== gnd (6-phosphogluconate dehydrogenase, decarboxylating), Staphylococcus aureus ==

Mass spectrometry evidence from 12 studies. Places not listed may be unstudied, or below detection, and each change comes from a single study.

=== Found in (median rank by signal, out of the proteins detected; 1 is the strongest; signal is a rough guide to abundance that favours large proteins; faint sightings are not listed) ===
cultured cells — no. 78 of 1200 (11 studies, middle half 57 to 110)

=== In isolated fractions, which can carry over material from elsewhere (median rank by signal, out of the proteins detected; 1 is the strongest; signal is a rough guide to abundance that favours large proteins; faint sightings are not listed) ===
cultured cells, culture medium — no. 180 of 950 (2 studies, 120 to 240)

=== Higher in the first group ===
6 µM L15 (5 h) vs DMSO, in Staphylococcus aureus USA300 Lac (JE2) cells: 1.6× (n=4)
6 h vs 3 h of growth, in secreted proteins from Staphylococcus aureus USA300 LAC cultures grown in TSB: 1.6× (n=4)
16 h vs 3 h of growth, in secreted proteins from Staphylococcus aureus USA300 LAC cultures grown in TSB: 1.8× (n=4)